## Anterior pituitary proteome of growth hormone receptor knockout versus wild-type pigs

Growth hormone acts through the growth hormone receptor (GHR), mainly by inducing insulin-like growth factor 1 (IGF1) in the liver. IGF1 in turn feeds back to restrain growth hormone release from the pituitary. Pigs lacking GHR model human growth hormone receptor deficiency (Laron syndrome): they are dwarfed, with low IGF1 but high circulating growth hormone. Here the adenohypophysis of six-month-old knockout pigs is compared with that of wild-type controls. Although loss of IGF1 feedback would be expected to raise growth hormone production, somatotropin in the knockout gland is lower than in controls.

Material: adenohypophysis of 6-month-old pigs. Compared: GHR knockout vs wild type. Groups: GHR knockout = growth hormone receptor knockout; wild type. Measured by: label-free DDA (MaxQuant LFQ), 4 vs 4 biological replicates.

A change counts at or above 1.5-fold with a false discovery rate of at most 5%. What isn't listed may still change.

Of 2506 proteins compared, 109 were higher and 87 lower in “GHR knockout” than in “wild type”.

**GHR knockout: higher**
id	protein_name	factor	consistent_replicates
XP_020925907	argininosuccinate synthase	11x	4/4
XP_020943355	CAD protein	6x	4/4
XP_020951188	UDP-glucose 4-epimerase	5x	4/4
XP_003353735	laminin subunit gamma-3	4.8x	4/4
XP_003135341	TBC1 domain family member 8B	4.6x	4/4
XP_020940122	laminin subunit alpha-2	4.1x	4/4
XP_020924942	inositol 1,4,5-trisphosphate receptor type 1 isoform X7	3.8x	4/4
XP_020938755	tenascin isoform X1	3.4x	4/4
XP_020951997	uncharacterized protein LOC100157017 isoform X3	3x	4/4
DCN	Decorin	3x	4/4
SPP1	Osteopontin	2.8x	4/4
XP_005656706	prolargin	2.8x	4/4
XP_020938290	cysteine--tRNA ligase, cytoplasmic isoform X1	2.7x	4/4
XP_020941477	mimecan isoform X1	2.7x	4/4
VIM	Vimentin	2.7x	4/4
XP_003126831	cysteine-rich with EGF-like domain protein 2	2.7x	4/4
XP_005667717	anterior gradient protein 2 homolog isoform X1	2.7x	4/4
NP_001230268	lumican precursor	2.5x	4/4
XP_003481998	spermidine synthase isoform X2	2.5x	4/4
XP_020930228	long-chain-fatty-acid--CoA ligase 3 isoform X1	2.4x	4/4
XP_020946556	protein canopy homolog 2 isoform X1	2.4x	4/4
XP_001927404	peroxiredoxin-4 isoform X1	2.3x	4/4
XP_003126145	peptidyl-prolyl cis-trans isomerase FKBP11	2.3x	4/4
XP_003353965	reticulocalbin-1	2.2x	4/4
XP_020947485	prolow-density lipoprotein receptor-related protein 1	2.2x	4/4
XP_005660807	peptidyl-prolyl cis-trans isomerase FKBP2 isoform X2	2.2x	4/4
XP_005668988	nucleoside diphosphate kinase A isoform X1	2.2x	4/4
XP_003132625	fetuin-B	2.2x	4/4
XP_013854105	reticulocalbin-3	2.2x	4/4
XP_005657028	E3 ubiquitin/ISG15 ligase TRIM25	2.1x	4/4
XP_020942313	phosphomannomutase 2 isoform X1	2.1x	4/4
XP_013848274	collagen alpha-1(XII) chain isoform X2	2.1x	4/4
XP_020931135	leucine-rich repeat flightless-interacting protein 1 isoform X5	2x	4/4
PHGDH	D-3-phosphoglycerate dehydrogenase	2x	4/4
XP_020944366	tumor protein D53 isoform X2	2x	4/4
XP_003128059	UMP-CMP kinase	2x	4/4
XP_020920863	neurobeachin isoform X13	2x	4/4
NP_001231091	sorbitol dehydrogenase	2x	4/4
NP_001153080	pyruvate dehydrogenase (acetyl-transferring) kinase isozyme 1, mitochondrial	2x	4/4
XP_003483597	Golgi-specific brefeldin A-resistance guanine nucleotide exchange factor 1	1.9x	4/4
RPS29	Small ribosomal subunit protein uS14	1.9x	4/4
XP_013843622	exostosin-like 2 isoform X1	1.9x	4/4
XP_020941754	neuronal pentraxin-2	1.9x	4/4
XP_020954001	protein delta homolog 1 isoform X1	1.9x	4/4
XP_020918499	centromere/kinetochore protein zw10 homolog	1.9x	4/4
NP_001231584	mesencephalic astrocyte-derived neurotrophic factor precursor	1.9x	4/4
FAU	Ubiquitin-like protein FUBI	1.9x	3/3
XP_005663793	fibulin-1 isoform X2	1.9x	4/4
XP_001928988	ribonuclease UK114	1.8x	4/4
NP_001090891	SPARC-like protein 1 precursor	1.8x	4/4
XP_020942062	vitamin K epoxide reductase complex subunit 1 isoform X2	1.8x	4/4
XP_001927840	carbonic anhydrase 2	1.8x	4/4
XP_003482429	sec1 family domain-containing protein 2 isoform X1	1.8x	4/4
XP_003130590	pyrroline-5-carboxylate reductase 2 isoform X1	1.8x	4/4
XP_013844693	tryptophan--tRNA ligase, cytoplasmic	1.8x	4/4
XP_020918612	hypoxia up-regulated protein 1 isoform X4	1.8x	4/4
XP_001929355	alpha-internexin	1.8x	4/4
XP_005660857	isoaspartyl peptidase/L-asparaginase isoform X2	1.8x	4/4
XP_001927564	delta-1-pyrroline-5-carboxylate synthase isoform X1	1.8x	4/4
XP_020929418	nidogen-1 isoform X2	1.7x	4/4
NP_001239161	peptidyl-prolyl cis-trans isomerase FKBP9 precursor	1.7x	4/4
TMSB10	Thymosin beta-10	1.7x	4/4
NP_001231379	nucleoside diphosphate kinase 3 isoform 2 precursor	1.7x	4/4
XP_020952320	thioredoxin domain-containing protein 12	1.7x	4/4
S100A6	Protein S100-A6	1.7x	4/4
XP_020955819	thioredoxin domain-containing protein 5	1.7x	4/4
XP_005657854	RNA-binding protein 3 isoform X2	1.7x	4/4
XP_020956467	wolframin	1.6x	4/4
XP_003121761	signal peptidase complex catalytic subunit SEC11C	1.6x	4/4
XP_003132469	ubiquitin-like modifier-activating enzyme 5	1.6x	4/4
XP_020930347	integrin alpha-V isoform X3	1.6x	4/4
XP_020928764	bifunctional 3-phosphoadenosine 5-phosphosulfate synthase 2 isoform X3	1.6x	4/4
XP_005655060	protein transport protein Sec24A isoform X3	1.6x	4/4
XP_003135287	mitochondrial import inner membrane translocase subunit Tim8 A	1.6x	4/4
NP_001182048	protein disulfide-isomerase A6 precursor	1.6x	4/4
HSP90B1	Endoplasmin	1.6x	4/4
XP_020947486	serine hydroxymethyltransferase, mitochondrial	1.6x	4/4
XP_020922814	collagen alpha-1(I) chain isoform X3	1.6x	4/4
XP_003354038	mitochondrial import inner membrane translocase subunit Tim13	1.6x	4/4
NME2	Nucleoside diphosphate kinase B	1.6x	4/4
XP_005653330	xaa-Pro dipeptidase	1.6x	4/4
NP_001231402	cation-independent mannose-6-phosphate receptor precursor	1.6x	4/4
XP_020951671	CAAX prenyl protease 1 homolog isoform X1	1.6x	4/4
XP_020954515	tight junction protein ZO-1 isoform X7	1.6x	4/4
NP_001254763	protein disulfide-isomerase A4 precursor	1.6x	4/4
XP_020922086	protein disulfide-isomerase	1.5x	4/4
XP_003129882	KDEL motif-containing protein 2 isoform X9	1.5x	4/4
XP_005652418	dnaJ homolog subfamily B member 11 isoform X1	1.5x	4/4
XP_020951248	chloride intracellular channel protein 4	1.5x	4/4
TMSB4	Thymosin beta-4	1.5x	4/4
XP_003130317	laminin subunit beta-1	1.5x	4/4
XP_003354792	vitamin K-dependent gamma-carboxylase	1.5x	4/4
XP_020932660	NAD(P) transhydrogenase, mitochondrial isoform X1	1.5x	4/4
XP_020953691	CD2-associated protein isoform X2	1.5x	4/4
XP_005674066	translocon-associated protein subunit delta isoform X2	1.5x	4/4
XP_020946189	GDP-L-fucose synthase isoform X1	1.5x	4/4
CYCS	Cytochrome c	1.5x	4/4
TPT1	Translationally-controlled tumor protein	1.5x	4/4
NP_001116558	basigin precursor	1.5x	4/4
XP_020945244	transgelin-2	1.5x	4/4

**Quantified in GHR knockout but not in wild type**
id	protein_name	replicates_detected
XP_020947123	E3 ubiquitin-protein ligase RBX1 isoform X2	4/4
XP_001929577	stromal cell-derived factor 2-like protein 1	4/4
NP_001155120	selenoprotein M precursor	4/4
NP_001231264	neuromodulin	4/4
XP_020929367	calcineurin B homologous protein 3	4/4
XP_020922076	pyrroline-5-carboxylate reductase 1, mitochondrial isoform X3	4/4
XP_020937309	cysteine-rich protein 1	4/4
XP_001928194	thiosulfate sulfurtransferase/rhodanese-like domain-containing protein 1 isoform X2	4/4
NP_001230421	secretory carrier-associated membrane protein 2	4/4

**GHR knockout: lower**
id	protein_name	factor	consistent_replicates
FABP4	Fatty acid-binding protein, adipocyte	4.7x	4/4
NP_001231042	fibrinogen beta chain precursor	4.3x	4/4
XP_020957142	fibrinogen alpha chain isoform X1	4.1x	4/4
RBP4	Retinol-binding protein 4	4x	4/4
NP_001231453	fibrinogen gamma chain precursor	3.9x	4/4
XP_013843645	neuronal pentraxin receptor	3.9x	3/3
NP_999034	somatotropin precursor	3.5x	4/4
XP_020955329	serpin A3-8	3.3x	2/2
XP_020955330	serpin A3-8	3x	2/2
XP_020950013	coiled-coil domain-containing glutamate-rich protein 2 isoform X3	2.8x	4/4
XP_020935558	synaptotagmin-like protein 4	2.6x	4/4
XP_013834268	extracellular matrix protein FRAS1 isoform X1	2.5x	4/4
XP_020936421	tetraspanin-7	2.4x	4/4
NP_001034838	dickkopf-related protein 3 precursor	2.4x	4/4
XP_020952791	amyloid-like protein 1 isoform X2	2.4x	4/4
XP_020950394	dickkopf-like protein 1	2.3x	2/2
NP_001231165	SH3 domain-binding glutamic acid-rich protein	2.2x	2/2
XP_020918981	C4b-binding protein alpha chain isoform X2	2.1x	2/2
XP_020948035	alpha-2-macroglobulin isoform X2	2.1x	4/4
XP_003481158	ras-related protein Rab-26	2x	3/3
XP_020936413	V-type proton ATPase subunit S1	2x	4/4
RAB27A	Ras-related protein Rab-27A	2x	4/4
C3	Complement C3	2x	4/4
XP_020923208	rab effector Noc2 isoform X3	1.9x	4/4
OAS1	2'-5'-oligoadenylate synthase 1	1.9x	2/2
NP_001231660	adseverin	1.9x	4/4
XP_003135070	renin receptor	1.9x	4/4
NP_001254623	ceruloplasmin precursor	1.9x	4/4
XP_003356111	synaptotagmin-5 isoform X1	1.8x	4/4
NP_001098757	neuroendocrine protein 7B2 precursor	1.8x	4/4
XP_003354522	procollagen C-endopeptidase enhancer 1	1.8x	4/4
XP_005673302	dnaJ homolog subfamily B member 9	1.8x	2/2
ITIH2	Inter-alpha-trypsin inhibitor heavy chain H2	1.8x	4/4
XP_005652679	synaptotagmin-1	1.8x	4/4
XP_020938647	syntaxin-3 isoform X5	1.8x	2/2
XP_003133717	receptor-type tyrosine-protein phosphatase-like N	1.7x	4/4
ABAT	4-aminobutyrate aminotransferase, mitochondrial	1.7x	4/4
XP_005657006	synaptic vesicle membrane protein VAT-1 homolog	1.7x	4/4
POU1F1	Pituitary-specific positive transcription factor 1	1.7x	4/4
RAB3A	Ras-related protein Rab-3A	1.7x	4/4
NP_998952	alpha-1-antichymotrypsin 2 precursor	1.7x	4/4
XP_003128025	ras-related protein Rab-3B	1.7x	4/4
XP_003359136	transmembrane emp24 domain-containing protein 2	1.7x	4/4
XP_005673674		1.7x	4/4
NP_001157478	protein AMBP precursor	1.7x	4/4
XP_020940069	nesprin-1	1.7x	3/3
XP_020922175	galectin-3-binding protein	1.7x	4/4
XP_020947537	phosphatidylinositol 5-phosphate 4-kinase type-2 gamma	1.7x	4/4
XP_020934820	receptor-type tyrosine-protein phosphatase N2 isoform X1	1.7x	4/4
PLG	Plasminogen	1.7x	4/4
XP_013845300	metalloproteinase inhibitor 2 isoform X3	1.6x	4/4
XP_020922632	membrane primary amine oxidase	1.6x	4/4
XP_020940210	peptidyl-glycine alpha-amidating monooxygenase isoform X1	1.6x	4/4
XP_020954782	pyruvate kinase PKM isoform X7	1.6x	4/4
XP_020925396	protein phosphatase 1L isoform X1	1.6x	4/4
XP_005665681	prolactin isoform X1	1.6x	4/4
XP_020920877	FRAS1-related extracellular matrix protein 2	1.6x	4/4
NP_001302508	beta-1,4-glucuronyltransferase 1	1.6x	4/4
XP_003358329	vesicle-associated membrane protein 2	1.6x	4/4
CFB	Complement factor B	1.6x	4/4
XP_013842725	guanine nucleotide-binding protein G(I)/G(S)/G(T) subunit beta-3 isoform X1	1.6x	4/4
XP_005668860	V-type proton ATPase 116 kDa subunit a isoform X5	1.6x	4/4
NP_001191781	fucose-1-phosphate guanylyltransferase	1.6x	2/2
XP_020950929	vesicle-associated membrane protein 3	1.6x	4/4
XP_020952753	guanine nucleotide-binding protein G(o) subunit alpha isoform X1	1.6x	4/4
XP_020925047	nuclear pore membrane glycoprotein 210	1.6x	4/4
XP_020924205	guanine nucleotide-binding protein G(i) subunit alpha-2 isoform X1	1.6x	4/4
XP_020949213	IgG receptor FcRn large subunit p51 isoform X2	1.5x	4/4
NP_001231089	dehydrogenase/reductase SDR family member 7	1.5x	4/4
POMC	Pro-opiomelanocortin	1.5x	4/4
NP_001231417	nucleobindin-1 precursor	1.5x	4/4
XP_020944648	ectonucleotide pyrophosphatase/phosphodiesterase family member 2 isoform X15	1.5x	4/4
NP_001230248	immunoglobulin lambda-like polypeptide 5 precursor	1.5x	4/4
XP_020924419	dystroglycan	1.5x	4/4
NP_001090908	carboxypeptidase E precursor	1.5x	4/4
XP_020945718	glutathione S-transferase Mu 1-like isoform X2	1.5x	4/4
XP_020943955	protein kinase C epsilon type isoform X2	1.5x	3/3
NP_001183950	hydroxysteroid dehydrogenase-like protein 2	1.5x	4/4
XP_003123828	metallo-beta-lactamase domain-containing protein 2	1.5x	4/4
XP_013845109	sulfhydryl oxidase 1	1.5x	4/4
NP_001038063	GTP-binding protein Di-Ras3	1.5x	4/4
XP_020931738	integrin alpha-6	1.5x	4/4
XP_003483878	ras-related protein Rab-3C isoform X1	1.5x	4/4
XP_020926442	1,4-alpha-glucan-branching enzyme	1.5x	4/4
FBN1	Fibrillin-1	1.5x	4/4
XP_020949898	T-cell immunomodulatory protein	1.5x	4/4
XP_020939096	hyaluronan and proteoglycan link protein 4 isoform X2	1.5x	4/4

Extracellular matrix proteins are higher in the knockout gland, including decorin, lumican, prolargin, mimecan, laminin chains and tenascin. Vimentin and several ER folding proteins are also higher. Lower in the knockout are somatotropin, the pituitary transcription factor POU1F1 and regulated-secretion components such as Rab27A, Rab26, Noc2, synaptotagmins and VAMP2. Fibrinogen chains and other plasma proteins are also lower; this may partly reflect differing blood content of the tissue or altered liver output in the knockouts.